Cartilage oligomeric matrix protein (COMP) in Macaca mulatta

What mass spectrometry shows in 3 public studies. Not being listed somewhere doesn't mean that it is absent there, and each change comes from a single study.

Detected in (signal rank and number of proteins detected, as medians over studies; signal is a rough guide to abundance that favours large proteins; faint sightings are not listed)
  cerebrospinal fluid  no. 250 of 750 (1 study)
  skin of back  no. 2300 of 5300 (1 study)

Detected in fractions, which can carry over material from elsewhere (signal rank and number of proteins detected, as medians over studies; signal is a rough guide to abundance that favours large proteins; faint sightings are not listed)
  amniotic fluid, depleted of abundant proteins  no. 350 of 1300 (1 study)